B3GLCT, Beta 3-glucosyltransferase, Bos taurus

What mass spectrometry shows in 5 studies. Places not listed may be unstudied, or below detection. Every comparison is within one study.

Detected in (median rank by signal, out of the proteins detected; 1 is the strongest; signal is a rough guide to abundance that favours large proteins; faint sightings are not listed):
* testis; rank 1300 of 4400 (1 study)
* 4-6 cell embryo; rank 1100 of 1600 (1 study)
* granulosa cells; rank 1900 of 4100 (1 study)
* submandibular gland; rank 2200 of 3100 (1 study)

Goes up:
* conventional differentiation medium vs undifferentiated myoblasts in myoblast medium — primary bovine myoblast lines derived from skeletal muscle and expanded in culture — 1.6-fold (n=2)